Ints3 Integrator complex subunit 3 in Cricetulus griseus [G3HC14]

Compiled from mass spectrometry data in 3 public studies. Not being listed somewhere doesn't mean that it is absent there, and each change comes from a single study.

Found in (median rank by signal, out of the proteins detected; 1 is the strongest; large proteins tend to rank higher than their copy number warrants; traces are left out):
• CHO-K1GS cells — no. 1600 of 4700 (1 study)
• CHO-K1 cells — no. 1800 of 4400 (3 studies, 1800 to 2800)

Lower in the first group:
• stationary phase (168 h) vs exponential growth phase (96 h) [non-antibody-producing CHO-K1GS cells grown in shake-flask culture]: 1.6x (n=4)